**ADCYAP1R1, Pituitary adenylate cyclase-activating polypeptide type I receptor in Homo sapiens**

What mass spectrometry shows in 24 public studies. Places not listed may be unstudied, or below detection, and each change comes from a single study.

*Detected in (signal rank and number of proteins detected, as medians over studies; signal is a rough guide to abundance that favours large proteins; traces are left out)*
- LGG275 astrocytoma cells	no. 1300 of 5300 (1 study)
- perirhinal cortex	no. 1400 of 4900 (1 study)
- CA1 region of hippocampus	no. 1500 of 5300 (1 study)
- olfactory bulb	no. 1400 of 3300 (1 study)
- hippocampus	no. 1800 of 5000 (2 studies, 1700 to 2000)
- brainstem	no. 1800 of 4000 (1 study)
- differentiated neural progenitor cells	no. 2200 of 5900 (1 study)
- entorhinal cortex	no. 2300 of 4800 (1 study)
- cerebral cortex	no. 2600 of 6100 (2 studies, 2300 to 2900)
- frontal cortex	no. 2700 of 5500 (2 studies, 1700 to 3700)
- substantia nigra	no. 2700 of 5200 (1 study)
- temporal cortex	no. 2600 of 4800 (2 studies, 2400 to 2900)
- KCNR cells	no. 4100 of 8700 (1 study)
- brain	no. 3200 of 5100 (1 study)
- MAST109 cells	no. 4200 of 8700 (1 study)
- Mast97 cells	no. 4400 of 8700 (1 study)
- prefrontal cortex	no. 4600 of 8500 (1 study)
- cerebral organoids	no. 4200 of 6500 (2 studies, 3800 to 4700)
- white matter	no. 4600 of 6900 (1 study)

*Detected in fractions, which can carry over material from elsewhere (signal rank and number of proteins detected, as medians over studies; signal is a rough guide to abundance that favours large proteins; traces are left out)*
- IMR-5 cells, plasma membrane	no. 1300 of 4500 (1 study)

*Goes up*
- c9+FTLD-TDP vs healthy control [brain tissue from human donors]: 1.9x (n=10)
- development group (neonates and infants) vs children and adults [brain microvessels isolated from post-mortem human cortex]: 2.1x (n=10)
- 14 days of differentiation (PBS) vs undifferentiated [human neural stem cells differentiated in culture for 14 days vs human neural stem cells in culture]: quantified only in PBS (n=3)
- cerebral amyloid angiopathy vs non-demented controls (Braak 0-3) [frontal cortex tissue homogenates from human donors]: 1.5x (n=5)
- day 3 vs day 0 of neuronal induction, 2D culture [human ReNcell neural stem cells differentiated into neurons]: 4.9x (n=2)
- day 8 vs day 0 of neuronal induction, 2D culture [human ReNcell neural stem cells differentiated into neurons]: 6x (n=2)
- day 18 vs day 0 of neuronal induction, 2D culture [human ReNcell neural stem cells differentiated into neurons]: 4.3x (n=2)
- day 3 vs day 0 of neuronal induction, 3D culture [human ReNcell neural stem cells differentiated into neurons]: 4.9x (n=2); this study has 2 more such comparisons
- semantic dementia vs non-demented controls [laser-microdissected grey matter of temporal cortex from human post-mortem brain]: 2.4x (n=22)

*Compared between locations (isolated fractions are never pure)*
- density fraction 7 (mitochondria-enriched EVs) vs fraction 4 (endo-lysosomal-enriched EVs) [extracellular vesicles isolated by density gradient from postmortem brain tissue of individuals with Alzheimer's disease]: 1.8x higher (n=8)
- isolated cerebral vessels vs bulk cortical tissue [cortical brain tissue of healthy adult humans]: 4.3x lower (n=4)
- CD44-negative GLAST-negative oligodendrocyte-like cells vs CD44-positive GLAST-positive astrocyte-like cells [sorted cells of the IDH1-mutant astrocytoma-derived line LGG275 after growth factor withdrawal]: 4.8x lower (n=3)